== Mrpl3 (Large ribosomal subunit protein uL3m) in Mus musculus ==

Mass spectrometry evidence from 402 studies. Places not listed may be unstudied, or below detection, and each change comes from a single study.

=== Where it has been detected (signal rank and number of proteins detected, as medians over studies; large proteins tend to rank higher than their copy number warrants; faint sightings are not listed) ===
- Th17 cells; rank 680 of 6000 (1 study)
- NSC-34 cells; rank 1000 of 6300 (1 study)
- N9 microglia; rank 1000 of 6300 (1 study)
- KP-1 cells; rank 880 of 3600 (1 study)
- cardiomyocytes; rank 1100 of 5800 (2 studies, 1000 to 1200)
- right ventricle; rank 1100 of 4900 (3 studies, 900 to 1700)
- pancreatic cancer cells; rank 1400 of 7100 (1 study)
- colon epithelium (Mus musculus with Citrobacter rodentium); rank 1300 of 6300 (1 study)
- kidney tubules; rank 1400 of 6100 (2 studies, 1300 to 1600)
- heart left ventricle; rank 1200 of 4200 (5 studies, 960 to 1900)
- E0771 cells; rank 1500 of 6000 (1 study)
- primary myoblasts; rank 1400 of 5000 (2 studies, 1400 to 1500)
- B16-F10 cells; rank 1700 of 7400 (1 study)
- muscle-tendon junction; rank 1200 of 3400 (1 study)
- colon epithelial cells; rank 1600 of 5800 (4 studies, 820 to 2200)
- intestinal organoids; rank 1500 of 5300 (2 studies, 1400 to 1600)
- KPK cells; rank 1300 of 3700 (1 study)
- B16 cells; rank 1600 of 5600 (1 study)
- ML-1 cells; rank 1800 of 7000 (1 study)
- left ventricle; rank 1500 of 4800 (5 studies, 960 to 2300)
- lymph node T cells; rank 1800 of 7000 (1 study)
- left atrium; rank 1600 of 5300 (2 studies, 1500 to 1600)
- spinal cord neural stem cells; rank 1600 of 5400 (1 study)
- colon (Mus musculus with Citrobacter rodentium); rank 1500 of 4700 (1 study)
- soleus muscle; rank 1600 of 4800 (5 studies, 1500 to 2200)
- gastric epithelial cells; rank 1500 of 4400 (1 study)
- blood progenitor cells; rank 2100 of 8300 (1 study)
- intestinal crypts; rank 1500 of 4100 (1 study)
- bone marrow inflammatory monocytes; rank 1900 of 6700 (1 study)
- right atrium; rank 1800 of 5500 (2 studies, 1600 to 1900)
- IMG microglial cells; rank 2100 of 7700 (2 studies, 1900 to 2300)
- spinal cord stem cell cultures; rank 1700 of 4900 (1 study)
- hepatocytes; rank 2000 of 7100 (2 studies, 1700 to 2400)
- LM3 cells; rank 1800 of 5800 (1 study)
- hippocampal neurons; rank 2200 of 8000 (1 study)
- T cells; rank 1900 of 6100 (3 studies, 1500 to 3900)
- Y1 cells; rank 1400 of 3400 (1 study)
- LLC cells; rank 1800 of 5500 (1 study)
- pluripotent stem cells; rank 2100 of 7000 (1 study)
- Neuro-2a cells; rank 2100 of 6900 (3 studies, 2000 to 2400)
- diaphragm; rank 2000 of 6100 (1 study)
- Pfa1 cells; rank 1600 of 4100 (1 study)
- Purkinje cells; rank 1300 of 2600 (1 study)
- activated splenocytes; rank 1800 of 5000 (1 study)
- heart; rank 1700 of 4300 (24 studies, middle half 1400 to 1900)
- small cell lung cancer cells; rank 2000 of 5700 (1 study)
- immortalized bone marrow-derived macrophages; rank 1700 of 4300 (4 studies, 1500 to 2500)
- Ba/F3 cells; rank 1900 of 5300 (2 studies, 1800 to 2000)
- cultured hippocampal neurons; rank 1700 of 4400 (1 study)
- hematopoietic progenitor cells; rank 2200 of 6600 (1 study)
- small intestine epithelium; rank 1900 of 4900 (1 study)
- brown adipose tissue; rank 1800 of 4700 (8 studies, middle half 1500 to 2100)
- MEF cells; rank 1900 of 5100 (1 study)
- intestinal epithelial cells; rank 2300 of 7300 (1 study)
- primary neurons; rank 2600 of 9200 (1 study)
- muscle; rank 1600 of 3500 (1 study)
- kidney medullary cells; rank 1800 of 4200 (1 study)
- hepatoma cells; rank 2600 of 8600 (1 study)
- cortical neurons; rank 2200 of 6000 (5 studies, 1800 to 3500)
- anterior presomitic mesoderm; rank 2500 of 7500 (1 study)
- blood myeloid cells; rank 2200 of 6000 (1 study)
- osteoclasts; rank 1700 of 3400 (1 study)
- BV-2 cells; rank 2300 of 6200 (3 studies, 2200 to 3200)
- somites; rank 2600 of 7500 (1 study)
- tendon; rank 1800 of 3600 (1 study)
- cortical astrocytes; rank 2400 of 6500 (1 study)
- MIN6 cells; rank 2300 of 5600 (2 studies, 1300 to 3200)
- neural stem cells; rank 2400 of 6500 (2 studies, 1500 to 3400)
- Hoxb8-FL cells; rank 1600 of 2600 (1 study)
- bEnd.3 cells; rank 2200 of 5300 (2 studies, 1800 to 2700)
- posterior presomitic mesoderm; rank 2700 of 7400 (1 study)
- spermatogonia; rank 2400 of 5900 (2 studies, 2300 to 2600)
- mIMCD-3 cells; rank 2300 of 5100 (2 studies, 1500 to 3100)
- embryonic fibroblasts; rank 2600 of 6400 (17 studies, middle half 2300 to 3100)
- kidney; rank 2500 of 5800 (16 studies, middle half 2000 to 2800)
- cecum; rank 2100 of 4200 (1 study)
- cancer-associated fibroblasts; rank 2500 of 5500 (1 study)
- C2C12 cells; rank 2600 of 6100 (2 studies, 2000 to 3100)
- immortalized macrophages; rank 2000 of 3400 (2 studies, 1300 to 2600)
- Hoxb8-derived macrophages; rank 2400 of 5100 (2 studies)
- tibialis anterior muscle; rank 1800 of 3000 (1 study)
- mini-oocytes; rank 2600 of 6000 (1 study)
- embryonic stem cells; rank 2400 of 4900 (20 studies, middle half 2100 to 3000)
- CD8+ T cells; rank 2800 of 6700 (12 studies, middle half 2100 to 3100)
- pancreatic epithelial cells; rank 2500 of 5400 (1 study)
- jejunum; rank 3000 of 7600 (2 studies, 2600 to 3400)
- tenocytes; rank 2700 of 6200 (1 study)
- proximal colon; rank 2600 of 5900 (1 study)
- subcutaneous adipose tissue; rank 3200 of 8700 (1 study)
- Hoxb8 progenitor cells; rank 2400 of 4800 (1 study)
- preCFU-E bone marrow progenitors; rank 2300 of 4400 (1 study)
- gastruloids; rank 2500 of 5000 (1 study)
- NCU10K cells; rank 2100 of 3600 (1 study)
- activated B cells; rank 3100 of 7800 (2 studies, 3000 to 3100)
- CD4+ T cells; rank 3000 of 7100 (5 studies, 2700 to 3400)
- muscle satellite cells; rank 1800 of 2700 (1 study)
- fibroblasts; rank 2800 of 6400 (2 studies, 2600 to 3000)
- Hepa 1-6 cells; rank 2800 of 6100 (2 studies, 2300 to 3300)
- Th2 cells; rank 3000 of 7200 (2 studies, 2300 to 3700)
- liver; rank 2600 of 5300 (56 studies, middle half 2100 to 2900)
- AML12 cells; rank 2300 of 4100 (3 studies, 2100 to 3500)
- J774A.1 cells; rank 2800 of 5900 (1 study)
- neuroblastoma tumor; rank 3300 of 8200 (2 studies, 3100 to 3500)
- embryo head; rank 3100 of 7400 (1 study)
- visceral adipose tissue; rank 3400 of 8700 (1 study)
- embryo; rank 2800 of 5700 (1 study)
- retinal progenitor cells; rank 2500 of 4700 (1 study)
- spermatocytes; rank 3100 of 7000 (1 study)
- quadriceps muscle; rank 2400 of 4200 (2 studies, 1800 to 3000)
- distal colon; rank 2900 of 6000 (1 study)
- BMA3.1A7 cells; rank 2800 of 5500 (1 study)
- ileum; rank 2900 of 6100 (1 study)
- skeletal muscle; rank 2300 of 3700 (6 studies, 1000 to 3300)
- forebrain; rank 3300 of 7600 (1 study)
- RAW264.7 cells; rank 2800 of 5300 (3 studies, 2500 to 3000)
- GT1-7 cells; rank 2300 of 3700 (1 study)
- B cells; rank 3200 of 6800 (2 studies, 2300 to 4000)
- NIH-3T3 cells; rank 2900 of 5700 (5 studies, 2600 to 3400)
- large intestine; rank 3300 of 7300 (1 study)
- lung adenocarcinoma cells; rank 2900 of 5500 (1 study)
- preosteoclasts; rank 2900 of 5600 (1 study)
- gastrocnemius muscle; rank 2600 of 4300 (2 studies, 2400 to 2800)
- head; rank 3000 of 5800 (1 study)
- liver-recruited macrophages; rank 2700 of 4600 (1 study)
- mixed forebrain culture; rank 2300 of 3300 (1 study)
- cerebellum; rank 3100 of 6000 (5 studies, 1800 to 3800)
- adipose tissue; rank 3200 of 6500 (1 study)
- embryonic cerebral cortex; rank 3100 of 6200 (2 studies, 2900 to 3400)
- colon; rank 3800 of 8800 (3 studies, 3100 to 4000)
- muscle stem cells; rank 3100 of 5800 (2 studies, 2800 to 3400)
- γδT17 cells; rank 3200 of 6100 (1 study)
- gonadal white adipocytes; rank 3600 of 7600 (1 study)
- reprogrammed hepatocytes; rank 2500 of 3800 (1 study)
- round spermatids; rank 3400 of 7000 (1 study)
- prefrontal cortex; rank 3200 of 6200 (3 studies, 2900 to 3800)
- cerebral cortex; rank 3400 of 6900 (6 studies, 2900 to 4000)
- marginal zone B cells; rank 2900 of 4900 (1 study)
- splenic marginal zone B cells; rank 2900 of 4900 (1 study)
- thymus; rank 3700 of 7800 (3 studies, 1900 to 4900)
- C2C12 myotubes; rank 3000 of 5300 (2 studies, 2300 to 3800)
- podocytes; rank 3600 of 7400 (1 study)
- cortical neurons (Mus musculus with West Nile virus); rank 2900 of 4800 (1 study)
- astrocytes; rank 3500 of 6800 (2 studies, 3200 to 3800)
- iKras PDAC cells; rank 3000 of 5100 (1 study)
- nucleus accumbens; rank 3100 of 5400 (1 study)
- dentate gyrus; rank 2900 of 4700 (1 study)
- spinal cord macrophages; rank 3900 of 8400 (1 study)
- MutuDC cells; rank 3400 of 6400 (1 study)
- cortico-hippocampal neurons; rank 2700 of 3800 (1 study)
- brain; rank 3600 of 6900 (17 studies, middle half 2500 to 4000)
- hippocampus; rank 3500 of 6600 (11 studies, middle half 3300 to 4200)
- glomerulus; rank 3200 of 5300 (2 studies, 2600 to 3700)
- MH22a cells; rank 3500 of 6300 (1 study)
- cardiac outflow tract; rank 3500 of 6200 (1 study)
- AML cells; rank 3300 of 5600 (1 study)
- neocortex; rank 3200 of 5100 (1 study)
- T-cell blasts; rank 2800 of 4100 (1 study)
- naive CD4+ T cells; rank 3000 of 4500 (1 study)
- brain endothelial cells; rank 3800 of 7200 (1 study)
- stomach; rank 3900 of 7700 (3 studies, 3500 to 4900)
- striatum; rank 4000 of 7800 (3 studies, 3700 to 4400)
- spleen; rank 4100 of 8200 (6 studies, 3200 to 5300)
- thalamus; rank 4300 of 8800 (1 study)
- cytotoxic T cells; rank 3900 of 6700 (4 studies, 2600 to 4600)
- pancreas; rank 4200 of 7900 (1 study)
- epididymal white adipose tissue; rank 3700 of 6200 (3 studies, 2100 to 4400)
- splenic red pulp macrophages; rank 3800 of 6400 (1 study)
- cultured microglia; rank 4000 of 7000 (1 study)
- gonadal adipose tissue; rank 3900 of 6400 (1 study)
- lung; rank 3600 of 5700 (2 studies, 1900 to 5300)
- small intestine; rank 3800 of 6000 (2 studies, 3200 to 4300)
- thoracic aorta; rank 4400 of 7900 (1 study)
- intestine; rank 4300 of 7600 (3 studies, 2300 to 4600)
- bone marrow-derived macrophages; rank 4000 of 6400 (4 studies, 3300 to 4200)
- skin fibroblasts; rank 3700 of 5400 (1 study)
- pancreatic islets; rank 4600 of 8500 (2 studies, 4600 to 4700)
- subcutaneous white adipose tissue; rank 4300 of 7100 (2 studies, 4100 to 4500)
- CGR8 cells; rank 4000 of 6000 (1 study)
- microglia; rank 4600 of 7400 (3 studies, 4100 to 5400)
- ovary; rank 4500 of 6900 (2 studies, 3600 to 5400)
- retina; rank 4600 of 7300 (1 study)
- dorsal root ganglion; rank 4800 of 7900 (3 studies, 3500 to 5200)
- lung fibroblasts; rank 4700 of 7100 (1 study)
- hypothalamus; rank 4700 of 7100 (2 studies, 4600 to 4900)
- testis; rank 5300 of 7800 (2 studies, 4800 to 5700)
- glomeruli; rank 5900 of 9700 (1 study)

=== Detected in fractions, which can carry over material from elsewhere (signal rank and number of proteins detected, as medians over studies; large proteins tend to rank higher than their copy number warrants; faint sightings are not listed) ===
- brown adipose tissue, mitochondria; rank 460 of 4300 (1 study)
- macrophages, ribosomes; rank 270 of 1400 (1 study)
- heart, decellularized extracellular matrix; rank 420 of 2600 (1 study)
- heart left ventricle, soluble fraction; rank 550 of 3800 (1 study)
- mesothelial cells, membranes; rank 850 of 6000 (1 study)
- hepatic stellate cells, membranes; rank 830 of 3900 (1 study)
- heart, membranes; rank 710 of 2700 (1 study)
- brown adipocytes, mitochondria; rank 840 of 3200 (1 study)
- small intestinal epithelial cells, membranes; rank 1300 of 6400 (1 study)
- C2C12 cells, cytoplasm; rank 1800 of 6900 (1 study)
- kidney, nuclear extract; rank 2000 of 7200 (1 study)
- bone marrow, membranes; rank 2200 of 8500 (1 study)

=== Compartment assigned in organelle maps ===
- mitochondrion; cortical neurons, E14TG2a cells

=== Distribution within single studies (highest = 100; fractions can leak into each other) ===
- left ventricle 100, right ventricle 88, left atrium 40, right atrium 30
- kidney 100, thymus 29, lung 27
- BV-2 cells 100, cultured microglia 27, microglia 8
- kidney 100, liver 88, brain 56
- heart 100, kidney 56, skeletal muscle 43, large intestine 41, down to lung 15
- fractions of 4T1 cells: motile vesicles 100, blebbisomes 76, 2800 g pellet 16, large extracellular vesicles 4

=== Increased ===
- primary B cells from mouse lymph nodes, activated in culture | LPS + IL-4 stimulation vs naive | 1.8-fold (n=3)
- primary B cells from mouse lymph nodes | activated vs naive | 3.7-fold (n=3)
- CD19+ B cells sorted from lymph nodes of adult C57BL/6 mice | LPS and IL-4 (24 h) vs naive | 2.4-fold (n=3)
- B cells purified from lymph nodes of adult C57BL/6 mice | anti-CD40 (40 h) vs naive | 1.8-fold (n=3)
- B cells purified from lymph nodes of adult C57BL/6 mice | anti-CD40 + IL-4 (40 h) vs naive | 3-fold (n=3)
- B cells purified from lymph nodes of adult C57BL/6 mice | anti-IgM (40 h) vs naive | 2.6-fold (n=3)
- B cells purified from lymph nodes of adult C57BL/6 mice | anti-IgM + anti-CD40 (40 h) vs naive | 3.3-fold (n=3); this study has 2 more such comparisons
- CD8+ T cells from wild-type mice | CD3/CD28 stimulation for 48 h vs not stimulated, Foxk1 knockout | 2.1-fold (n=4)
- mouse embryonic fibroblasts and early iPSC colonies during reprogramming with Yamanaka factors | CYLD-deficient vs wild-type, day 3 of reprogramming | 1.7-fold (n=3)
- mouse embryonic fibroblasts and early iPSC colonies during reprogramming with Yamanaka factors | CYLD-deficient vs wild-type, day 4 of reprogramming | 1.7-fold (n=3)
- immortalized mouse embryonic fibroblasts | Lonp1 siRNA knockdown (48 h) vs non-targeting siRNA | 1.8-fold (n=3)
- immortalized mouse embryonic fibroblasts | Clpp knockout plus Lonp1 knockdown vs control | 2.1-fold (n=3)
- immortalized mouse embryonic fibroblasts | Lonp1 siRNA knockdown vs non-targeting siRNA, both in Clpp knockout cells | 1.5-fold (n=3)
- gastrocnemius muscle of adult male mice | muscle-specific Taz knockout vs wild type, both on high-fat control diet | 1.6-fold (n=5)
- gastrocnemius muscle of adult male mice | COX10 knockout vs wild type | 2.8-fold (n=3)
- heart of young mice | cardiac-specific Cox10 knockout vs wild type | 1.6-fold (n=5)
- Percoll-purified mitochondria from hearts of mice | Lrpprc knockout vs control | 1.8-fold (n=3)
- kidney of C57BL/6J mice | 4 weeks vs 1 week of age | 1.6-fold (n=10)
- quiescent primary lung fibroblasts from mice, grown to confluence in culture | 450 mOsm/l medium vs 350 mOsm/l control, both at 37 °C | 1.4-fold (n=2)
- oocyte-like cells (mini-oocytes) induced in culture from mouse embryonic stem cells vs fully grown oocytes collected from ovaries of mice | 4F mini-oocytes (day 21) vs in vivo fully grown oocytes | 2.6-fold (n=3)
- oocyte-like cells (mini-oocytes) induced in culture from mouse embryonic stem cells vs fully grown oocytes collected from ovaries of mice | 8F mini-oocytes (day 21) vs in vivo fully grown oocytes | 3.1-fold (n=3)
- subcutaneous white adipose tissue of male C57BL/6J mice | cold (5 °C) vs thermoneutral (30 °C), 3 weeks | 2.8-fold (n=5)

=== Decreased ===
- interscapular brown adipose tissue of mice | high-fat diet vs normal chow diet | 1.6-fold (n=4)
- mouse embryonic fibroblasts | 1.5 mM IMT (48 h) vs untreated control | quantified only in control siRNA (n=4)
- ultrapure mitochondria isolated from hearts of 17-week-old mice | Ssbp1 knockout vs control | 1.6-fold (n=5)
- Percoll-purified mitochondria from hearts of mice | Polrmt knockout vs control | 19-fold (n=9)
- Percoll-purified mitochondria from hearts of mice | Twnk knockout vs control | quantified only in Twnk control (n=3)
- neutrophils differentiated from mouse Hoxb8 cells for 4 days vs mouse Hoxb8 cell-derived progenitors, before differentiation | day 4 neutrophils vs day 0 progenitors, control cells | 2.1-fold (n=3)
- immortalized bone-marrow-derived macrophages from mice | Pam3CSK4 priming then transfected Kdo2-lipid A vs untreated | 3.2-fold (n=3)
- immortalized bone-marrow-derived macrophages from mice | Pam3CSK4 priming then transfected lipid IVa vs untreated | 3.4-fold (n=3)
- kidney of 21-month-old male C57BL/6J mice | young plasma sEV injection vs PBS injection | 1.4-fold (n=4)
- liver tissue of adult male C57BL/6N mice on a chow diet | IMT vs vehicle, both on a chow diet | 3.7-fold (n=3)
- liver tissue of adult male C57BL/6N mice on a high-fat diet | IMT vs vehicle, both on a high-fat diet | 5.2-fold (n=3)
- ultrapure mitochondria isolated from liver of adult male C57BL/6N mice on a chow diet | IMT vs vehicle, both on a chow diet | 8.3-fold (n=3)
- ultrapure mitochondria isolated from liver of adult male C57BL/6N mice on a high-fat diet | IMT vs vehicle, both on a high-fat diet | 8.1-fold (n=3)
- sciatic nerve of C57BL/6J mice | 14-week-old vs 4-week-old females | 2.9-fold (n=3)
- skeletal muscle of C57BL/6N mice | CAG-TFAM overexpression vs control | 4-fold (n=4)

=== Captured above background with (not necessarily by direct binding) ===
- RNA-bound peptides from brain cells of 12-week-old wild-type and R6/2 Huntington's disease model mice | UV cross-linked vs non-cross-linked, R6/2 model | quantified only in HD UV (n=5)
- EU-RNA click-chemistry pull-downs from mouse embryonic stem cells | EU-labelled vs no-EU control, 6 h of NANOG degradation | quantified only in EU 6 h (n=3)
- co-immunoprecipitations from mouse N2A cells expressing HA-tagged human SFPQ variants or empty vector | wild-type SFPQ pull-down vs empty vector | 2-fold (n=4)
- antibody-guided proximity-labeling pull-downs from mouse RAW264.7 macrophage cells | SSBP1 antibody vs PABPC1 antibody | 2.7-fold (n=3)
- nucleic acid affinity pull-downs from lysates of mouse RAW 264.7 macrophages | 5' cap ssRNA vs 5' hydroxyl ssRNA | 2.8-fold (n=4)
- nucleic acid affinity pull-downs from lysates of mouse RAW 264.7 macrophages | 5' cap0 ssRNA vs 5' hydroxyl ssRNA | 2.2-fold (n=4)

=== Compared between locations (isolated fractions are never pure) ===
- extracellular vesicles from mouse 4T1 breast cancer cells | MoVes vs small EVs | quantified only in MoVes (n=3)
- extracellular vesicles from mouse 4T1 breast cancer cells | MoVes vs large EVs | 22-fold higher (n=3)
- Mus musculus | kidney vs brain | 1.8-fold higher (n=2)
- heart tissue of mice | left atrium vs left ventricle | 2.3-fold lower (n=3)
- Mus musculus | Lgr5-high cells vs Lgr5-low cells | 1.6-fold higher (n=12)
- Mus musculus | liver vs brain | 1.6-fold higher (n=2)
- Mus musculus | lung vs kidney | 4-fold lower (n=3)
- Mus musculus nuclear extract | lung vs liver, ZT7 | 2.1-fold lower (n=3)
- Mus musculus nuclear extract | lung vs liver, ZT10 | 3.6-fold lower (n=3)
- Mus musculus | preCFU-E vs preMegE, both wild type | 2.3-fold higher (n=3)
- heart tissue of mice | right atrium vs right ventricle | 2.9-fold lower (n=3)
- soleus muscle of mice, dissected into parts | tendon vs central muscle | 2-fold lower (n=4)